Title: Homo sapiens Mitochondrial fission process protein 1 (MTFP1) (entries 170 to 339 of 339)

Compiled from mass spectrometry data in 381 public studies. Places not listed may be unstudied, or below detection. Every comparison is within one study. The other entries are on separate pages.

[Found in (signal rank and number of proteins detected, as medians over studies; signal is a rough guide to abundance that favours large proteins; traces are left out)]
• OCI-Ly1 cells: no. 4500 of 7900 (1 study)
• microglia: no. 4300 of 7200 (1 study)
• induced neurons: no. 4800 of 8700 (2 studies, 3700 to 5800)
• esophagus: no. 4000 of 6000 (1 study)
• induced hepatocytes: no. 3900 of 5900 (1 study)
• iPSC-derived endothelial cells: no. 4200 of 6700 (1 study)
• A549-hACE2 cells (Homo sapiens with Severe acute respiratory syndrome coronavirus 2): no. 4200 of 6700 (1 study)
• gastric cancer cell lines: no. 4500 of 7500 (1 study)
• DKFZ-BT66 cells: no. 3900 of 5700 (1 study)
• midbrain organoids: no. 4100 of 6300 (1 study)
• PEO1 cells: no. 4100 of 6300 (1 study)
• QBI-293 cells: no. 4400 of 7000 (1 study)
• Hep3B2.1-7 cells: no. 4300 of 6600 (1 study)
• hTERT RPE-1 cells: no. 4500 of 7100 (1 study)
• cholangiocytes: no. 4600 of 7500 (1 study)
• SNU-423 cells: no. 4300 of 6600 (1 study)
• lung endothelial cells: no. 4900 of 8500 (1 study)
• SaOS-2 cells: no. 4500 of 7000 (1 study)
• cardiac endothelial cells: no. 4900 of 8400 (1 study)
• HUVEC: no. 5000 of 8500 (3 studies, 3900 to 5900)
• OVCAR-8 cells: no. 4400 of 6600 (1 study)
• LS180 cells: no. 5600 of 11000 (1 study)
• colon organoids: no. 4700 of 7400 (1 study)
• colon goblet cells: no. 4500 of 6800 (1 study)
• TEX cells: no. 4500 of 6800 (1 study)
• KYSE-270 cells: no. 5000 of 8300 (1 study)
• MEL202 R625G-DEG cells: no. 4900 of 7900 (1 study)
• kidney endothelial cells: no. 5100 of 8500 (1 study)
• ovarian tumor: no. 5200 of 8900 (1 study)
• brain endothelial cells: no. 5100 of 8500 (1 study)
• EBC-1 cells: no. 4700 of 7100 (1 study)
• SK-MEL-2 cells: no. 4500 of 6600 (1 study)
• endothelial colony forming cells: no. 5100 of 8300 (1 study)
• OV81.2 cells: no. 4800 of 7200 (1 study)
• NCI-H660 cells: no. 5500 of 9500 (1 study)
• liver endothelial cells: no. 5200 of 8400 (1 study)
• Huh7 cells (Homo sapiens with Severe acute respiratory syndrome coronavirus 2): no. 5000 of 7600 (1 study)
• NCI-H929 cells: no. 5400 of 8500 (1 study)
• hESC-derived organoids: no. 5000 of 7200 (1 study)
• PANC-1 cells: no. 5200 of 7800 (1 study)
• lung: no. 5600 of 8800 (1 study)
• THP-1 macrophages (Homo sapiens with Vaccinia virus): no. 5000 of 7200 (1 study)
• BLM cells: no. 5200 of 7700 (1 study)
• SK-MEL-28 cells: no. 6200 of 11000 (1 study)
• SU.86.86 cells: no. 5300 of 7900 (1 study)
• 293T cells (Homo sapiens with Severe acute respiratory syndrome coronavirus 2): no. 5300 of 7600 (1 study)
• SK-MEL-147 cells: no. 5400 of 8000 (1 study)
• aortic endothelial cells: no. 5700 of 8600 (1 study)
• NALM-6 cells: no. 5600 of 8100 (1 study)
• JJN-3 cells: no. 5700 of 8400 (1 study)
• SNU-C5 cells (Homo sapiens with Escherichia coli): no. 6000 of 9100 (1 study)
• kidney tubular epithelial cells: no. 6200 of 9200 (1 study)
• 1321N1 cells: no. 6700 of 11000 (1 study)

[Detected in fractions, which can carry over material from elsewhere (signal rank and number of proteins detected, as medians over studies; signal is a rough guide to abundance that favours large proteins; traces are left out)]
• K562 cells, SMA-resistant membranes: no. 65 of 710 (1 study)
• HL-60 cells, SMA-resistant membranes: no. 140 of 1400 (1 study)
• Jurkat cells, SMA-resistant membranes: no. 200 of 1500 (1 study)
• NALM-6 cells, SMA-resistant membranes: no. 120 of 580 (1 study)
• induced pluripotent stem cells, mitochondria-enriched membranes: no. 400 of 3300 (1 study)
• HEK293 cells, mitochondria: no. 740 of 7000 (2 studies, 500 to 980)
• U2OS cells, mitochondrial membranes: no. 560 of 3600 (1 study)
• HEK293T cells, mitochondria: no. 550 of 2800 (2 studies, 340 to 760)
• NCI-H358 tumoroids, extracellular matrix extract: no. 560 of 2500 (1 study)
• SK-N-BE(2)-C cells, plasma membrane: no. 920 of 4900 (1 study)
• HCT116 cells, mitochondria: no. 780 of 2700 (1 study)
• U2OS cells, mitochondria-enriched membranes: no. 940 of 3900 (1 study)
• P493-6 cells, membranes: no. 790 of 2700 (1 study)
• Kelly cells, plasma membrane: no. 900 of 3400 (1 study)
• SHEP21N cells, membranes: no. 960 of 3200 (1 study)
• neuroblastoma xenograft, plasma membrane: no. 1300 of 4500 (1 study)
• metastatic melanoma tissue, extracellular vesicles: no. 1800 of 6000 (1 study)

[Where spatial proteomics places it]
• mitochondrion: U2OS cells, NCI-H1568 cells, NCI-H1975 cells, NCI-H2009 cells, Flp-In 293 cells
• mitochondrial membrane: HCC827 cells, MCF7 cells, NCI-H322 cells

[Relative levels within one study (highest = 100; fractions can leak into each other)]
• upper aerodigestive tract cancer cell lines 100, bone cancer cell lines 72, large intestine cancer cell lines 70, pancreas cancer cell lines 66, down to pleura cancer cell lines 37
• SK-MEL-1 cells 100, RPMI-7951 cells 46, SH-4 cells 40, G-361 cells 29, down to A375 cells 24
• induced pluripotent stem cells 100, iPSC-derived endothelial cells 23, HUVEC 17
• PLC/PRF/5 cells 100, HuH-6 cells 78, HuH-1 cells 69, HepG2 cells 61, down to SNU-182 cells 11
• NCI-H2030 cells 100, NCI-H1975 cells 97, LPS141 cells 83, K562 cells 81, down to SK-MEL-147 cells 38
• PLC/PRF/5 cells 100, Huh-6 cells 78, PH5CM-LTb1 cells 75, PH5CH-LTm cells 72, down to SNU-182 cells 11
• NOMO-1 cells 100, K562 cells 46, MOLM-16 cells 34
• fractions of MDA-MB-231 cells: blebbisomes 100, motile vesicles 84, large extracellular vesicles 41

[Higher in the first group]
• human 22Rv1 prostate cancer cells vs human RWPE-1 benign prostate epithelial cells; 22Rv1 prostate cancer cells vs benign RWPE-1 cells, both in MEM: 2.2-fold (n=3)
• human A549-ACE2 cells; DZNep vs vehicle, SARS-CoV infected: quantified only in SARS-CoV DZNep (n=4)
• adrenal gland tissue from children; adrenocortical tumour vs normal adrenal tissue: 1.6-fold (n=32)
• human CHLA-10 Ewing sarcoma cells with doxycycline-inducible EWSR1-FLI1 shRNA; doxycycline-induced EWSR1-FLI1 knockdown vs untreated: 1.6-fold (n=3)
• cultured human cells (FamC set); Torin plus ATR inhibitor vs Torin alone: 1.3-fold (n=4)
• adipocytes differentiated in culture from stromal vascular fraction cells of human subcutaneous adipose tissue; rosiglitazone vs solvent control: 12-fold (n=7)
• human HCT116 cells with auxin-inducible degron-tagged UPF1; auxin-induced UPF1 depletion (24 h) vs DMSO: 1.5-fold (n=4)
• mitochondria isolated from human HEK293 cells; YME1L siRNA vs control siRNA, in wild type: 1.6-fold (n=3)
• human HEK293 cells; MFN2-FLAG re-expression vs MFN2 knockout: 2.1-fold (n=5)
• human HEK293 wild-type cells; hypoxia (1% O2, 1 week) vs normoxia (21% O2): 2.3-fold (n=3)
• CD34-positive hematopoietic stem cells from mobilized peripheral blood of healthy donors, expanded in vitro; 14 days on 3D PDMS scaffolds vs day 0: 2.4-fold (n=4)
• 3D spheroids of primary human hepatocytes; serum-free substitute vs fetal bovine serum at seeding, 3 weeks culture: 1.6-fold (n=4)
• human HT-1080 fibrosarcoma cells; RSL3 vs vehicle (DMSO): 1.4-fold (n=3)
• proliferative early-passage human IMR90 lung fibroblasts; hydrogen peroxide (2 h, lysed 24 h later) vs untreated: 1.6-fold (n=3)
• day-12 induced neurons derived from human H9 embryonic stem cells; ATG12 knockout vs wild type: 1.3-fold (n=3)
• human induced pluripotent stem cells 201B7 vs human dermal fibroblasts HDF1388 in culture; iPSC 201B7 vs parental dermal fibroblasts: quantified only in iPSC (n=3)
• human Ff-I01 iPSCs differentiated into hepatocyte-like cells in 2D culture; day 17 of differentiation vs day 0 iPSCs: 2.3-fold (n=2)
• human Ff-I01 iPSCs differentiated into hepatocyte-like cells in 2D culture; day 21 of differentiation vs day 0 iPSCs: 2.1-fold (n=3)
• human K562 cells with SNORD127 gene inactivated; PMA vs untreated, in SNORD127-inactivated cells: 1.6-fold (n=3)
• human LNCaP prostate cancer cells vs human RWPE-1 benign prostate epithelial cells; LNCaP prostate cancer cells vs benign RWPE-1 cells, both in MEM: 2.8-fold (n=3)
• human LNCaP cells; compound T (48 h) vs DMSO: 2.2-fold (n=3)
• human pancreatic ductal adenocarcinoma cells; JWJ-01-306 (5 days) vs DMSO: 1.8-fold (n=3)
• human PC3 cells; compound T (48 h) vs DMSO: 1.5-fold (n=3)
• human SH-SY5Y neuroblastoma cells; retinoic acid in 10% FBS for 6 days vs undifferentiated: 2.1-fold (n=3)
• human SH-SY5Y neuroblastoma cells; retinoic acid then retinoic acid plus TPA in 3% FBS for 6 days vs undifferentiated: 2.2-fold (n=3)
• vastus lateralis skeletal muscle of adult men; long-term endurance training vs untrained, in men: 2-fold (n=9)
• vastus lateralis skeletal muscle of adult women; long-term endurance training vs untrained, in women: 1.5-fold (n=8)
• human SK-MEL-2 melanoma cells; CDS2 knockout vs control sgRNA: 1.6-fold (n=4)
• in vitro stimulated primary human T cells; chronic vs acute stimulation at day 6: 2.1-fold (n=3)
• in vitro stimulated primary human T cells; chronic vs acute stimulation at day 8: 2.7-fold (n=3)
• PMA-differentiated human THP-1 macrophages vs human THP-1 cells; PMA-differentiated M0 macrophages vs undifferentiated THP-1 monocytes: 3.1-fold (n=3)
• human U937 promonocytic cells; DON vs untreated: 1.3-fold (n=3)

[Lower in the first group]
• human acute myeloid leukaemia cells; TGS1 knockdown vs control shRNA: 2.3-fold (n=3)
• brain organoids derived from human induced pluripotent stem cells; prototypic OROV BeAn infection vs mock: 2-fold (n=3)
• engineered cardiac microtissues from human embryonic stem cell-derived cardiomyocytes and fibroblasts; hESC-macrophage engraftment vs no macrophages, day 3: 1.6-fold (n=7)
• human cerebral organoids derived from stem cells; day 25 vs day 0 of differentiation: 1.7-fold (n=4)
• human cerebral organoids derived from stem cells; day 43 vs day 0 of differentiation: 2.1-fold (n=4)
• human cerebral organoids derived from stem cells; day 70 vs day 0 of differentiation: 2.6-fold (n=4)
• human cerebral organoids derived from stem cells; day 120 vs day 0 of differentiation: 2.6-fold (n=4)
• embryoid bodies differentiated from human hi12 iPSCs vs human hi12 induced pluripotent stem cells; embryoid bodies vs iPSCs: 1.4-fold (n=3)
• patient-derived GNS166 glioma stem cells cultured as adherent neural stem cell cultures; 5 µM FRB44 vs untreated: 1.6-fold (n=4)
• human HEK293 cells; MRPS27 knockout vs wild type: quantified only in wild-type (n=4)
• human HEK293 cells; MFN2 knockout vs wild type: 2.1-fold (n=5)
• human HEK293 cells; COX6B1 knockout vs wild type: 1.7-fold (n=3)
• human HEK293 cells; ATP5F1B knockout vs wild type: 2-fold (n=3)
• mitoplasts from human HEK293 cells; ATPAF1, ATPAF2 and FMC1 triple knockout vs wild type: 1.8-fold (n=2)
• immature hepatocytes (day 16 of differentiation) derived from human embryonic stem cells; HNF4A DNA-binding domain deletion vs wild type, at day 16: 2.2-fold (n=4)
• human HL-60 clone 15 cells; sodium butyrate (0.5 mM, 5 days) vs undifferentiated: 1.6-fold (n=4)
• human HL-60 clone 15 cells; sodium butyrate plus IL-5 (5 days) vs undifferentiated: 1.9-fold (n=4)
• H9 human embryonic stem cells differentiating into induced neurons by NGN2 induction; day 1 vs day 0 of neuronal differentiation: 1.4-fold (n=2)
• H9 human embryonic stem cells differentiating into induced neurons by NGN2 induction; day 2 vs day 0 of neuronal differentiation: 1.5-fold (n=2)
• H9 human embryonic stem cells differentiating into induced neurons by NGN2 induction; day 4 vs day 0 of neuronal differentiation: 1.9-fold (n=2)
• H9 human embryonic stem cells differentiating into induced neurons by NGN2 induction; day 6 vs day 0 of neuronal differentiation: 2.4-fold (n=2); this study has 3 more such comparisons
• human iPSC-derived endothelial cells vs human induced pluripotent stem cells; iPSC-derived endothelial cells (day 21) vs undifferentiated iPSCs: 4.3-fold (n=3)
• human induced pluripotent stem cells differentiated into keratinocytes in culture; day 17 of differentiation vs day 0: 2.5-fold (n=5)
• human KOLF2.1J iPSCs differentiated into neurons in culture; day 7 of neuronal differentiation vs undifferentiated iPSCs: 2.1-fold (n=5)
• human KOLF2.1J iPSCs differentiated into neurons in culture; day 10 of neuronal differentiation vs undifferentiated iPSCs: 3.7-fold (n=5)
• human KOLF2.1J iPSCs differentiated into neurons in culture; day 14 of neuronal differentiation vs undifferentiated iPSCs: 3.3-fold (n=5)
• human KOLF2.1J iPSCs differentiated into neurons in culture; day 21 of neuronal differentiation vs undifferentiated iPSCs: 2.7-fold (n=5)
• human KOLF2.1J iPSCs differentiated into neurons in culture; day 28 of neuronal differentiation vs undifferentiated iPSCs: 5.3-fold (n=5)
• human K029A melanoma cells; chronic BRAF-inhibitor resistant vs parental, both DMSO-treated: 1.3-fold (n=3)
• human LUHMES cells differentiated towards neurons in culture; day 15 of differentiation vs day 0, wild type: 2.8-fold (n=3)
• human MDA-MB-231 breast cancer cells; palbociclib (7 days) vs DMSO, in serum-containing medium: 1.7-fold (n=2)
• human MDA-MB-231 breast cancer cells; palbociclib (7 days) vs DMSO, serum-free medium for the last 24 h: 1.5-fold (n=3)
• human MDA-MB-231 triple-negative breast cancer cells; radioresistant vs parental (radiosensitive): 1.6-fold (n=3)
• mitochondria isolated from COX4I1-knockout human MOLM-13 leukemia cells; wild-type COX4I1 cDNA vs empty vector: 1.6-fold (n=3)
• human ReNcell neural stem cells differentiated into neurons; day 8 vs day 0 of neuronal induction, 2D culture: 1.9-fold (n=2)
• human ReNcell neural stem cells differentiated into neurons; day 18 vs day 0 of neuronal induction, 2D culture: 1.9-fold (n=2)
• human induced pluripotent stem cell-derived retinal pigment epithelium monolayers; 48 h after enzymatic dissociation vs undissociated monolayer: 1.5-fold (n=3)
• human SH-SY5Y neuroblastoma cells; differentiated vs undifferentiated, wild type: 3.1-fold (n=3)
• human SK-N-BE2 neuroblastoma cells expressing Cas9; MPP8 knockout vs non-targeting control: quantified only in NTC control (n=3)
• human SUM159 breast cancer cells; MZ1-resistant vs parental: 2.8-fold (n=4)
• human UM-Chor1 chordoma cells expressing Cas9; TBXT-inhibiting DARPin D4 vs control DARPin E3_5, both with non-targeting sgRNA: 1.5-fold (n=3)

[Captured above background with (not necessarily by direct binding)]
• streptavidin pull-downs of biotinylated proteins from human A375 melanoma cells expressing TurboID-HMGB2 vs streptavidin pull-downs of biotinylated proteins from human A375 melanoma cells expressing nuclear-localized TurboID; TurboID-HMGB2 pull-down vs nuclear-localized TurboID control: 2.1-fold (n=3)
• anti-p62 immunoprecipitates from human A549 cells vs IgG control immunoprecipitates from human A549 cells; p62 pull-down vs IgG control, untreated cells: quantified only in p62 IP untreated (n=4)
• anti-FLAG pull-downs from human cultured cells; COA7-Flag pull-down vs wild-type control, Triton X-100: 2.7-fold (n=3)
• streptavidin pull-downs of mitochondrial fractions from human cultured cells expressing TurboID (BF) fusions; NDUFA9 pull-down vs mitochondrial-targeted control, empty vector, DMSO: 2.3-fold (n=3)
• streptavidin pull-downs of mitochondrial fractions from human cultured cells expressing TurboID (BF) fusions; ATP5A pull-down vs mitochondrial-targeted control, empty vector, DMSO: 2.2-fold (n=3)
• anti-FLAG pull-downs from human HEK293 cells; FLAG-SFXN4 pull-down vs control pull-down: quantified only in FLAG-SFXN4 (n=3)
• Af1521 macrodomain pull-downs from human HEK293T cells expressing YFP-PARP14 vs empty control-bead pull-downs from human HEK293T cells expressing YFP-PARP14; Af1521 beads vs empty beads, with wild-type PARP14 expressed: quantified only in WT Af1521 (n=5, technical repeats)
• anti-His pull-downs from human HEK293T Flp-In T-REx cells after DSP cross-linking and digitonin lysis; AFG3L2-His pull-down vs cells without His-tagged bait: 6.2-fold (n=4)
• anti-His pull-downs from human HEK293T Flp-In T-REx cells after DSP cross-linking and digitonin lysis; AFG3L2 E408Q-His pull-down vs cells without His-tagged bait: 4.7-fold (n=4)
• anti-FLAG pull-downs from human Huh7 cells expressing FLAG-tagged dengue virus envelope protein; wild-type envelope pull-down vs control pull-down: 10-fold (n=3)
• anti-FLAG pull-downs from human Huh7 cells expressing FLAG-tagged dengue virus envelope protein; E273T envelope pull-down vs control pull-down: 9-fold (n=3)
• StcE E447D mucin pull-downs from human SK-BR-3 breast cancer cell lysate vs human SK-BR-3 breast cancer cell lysate; StcE E447D pull-down vs unenriched lysate: 11-fold (n=3)

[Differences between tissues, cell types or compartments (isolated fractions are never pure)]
• Homo sapiens A549 cells; late vs early endosomes, infected without amphotericin B: 2.4-fold higher (n=3)
• Homo sapiens; fibroblasts vs iPSCs: 3.3-fold lower (n=3)
• Homo sapiens; HUVECs vs iPSCs: 4.3-fold lower (n=3)
• Homo sapiens; ductal organoids vs exocrine tissue: quantified only in Ductal organoids (n=2)
• Homo sapiens; PC3 vs 22RV1 cells, both vehicle controls in full medium: 3-fold lower (n=2)